Title: PF3D7_1425700 – Uncharacterized protein, Plasmodium falciparum

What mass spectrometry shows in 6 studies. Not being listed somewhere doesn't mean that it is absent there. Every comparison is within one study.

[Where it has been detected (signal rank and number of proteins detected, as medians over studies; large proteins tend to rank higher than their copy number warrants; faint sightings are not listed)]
stage V gametocytes — no. 560 of 2300 (1 study)
gametocytes — no. 1100 of 4300 (1 study)
cultured cells — no. 1600 of 3800 (2 studies, 1600 to 1700)
asexual blood stage (Plasmodium falciparum with Homo sapiens) — no. 3200 of 5900 (1 study)

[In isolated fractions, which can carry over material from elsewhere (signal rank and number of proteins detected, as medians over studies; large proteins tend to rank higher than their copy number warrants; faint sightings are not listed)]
gametocytes, 35-45% sucrose fraction — no. 340 of 1700 (1 study)
gametocytes, 45-60% sucrose fraction — no. 350 of 1700 (1 study)

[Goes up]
DPL deletion vs wild type, day 6, in Plasmodium falciparum IGP2 gametocytes in cultured human red blood cells: 1.6× (n=4)

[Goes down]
GD1 knockout vs wild type, day 5, in Plasmodium falciparum gametocytes in cultured human red blood cells: 1.7× (n=5)

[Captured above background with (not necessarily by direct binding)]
rapalog-induced miniTurbo recruitment to PfVAP vs no rapalog, in streptavidin pull-downs from Plasmodium falciparum 3D7 blood-stage parasites expressing 2xFKBP-PfVAP and FRB-miniTurbo: 2.9× (n=3)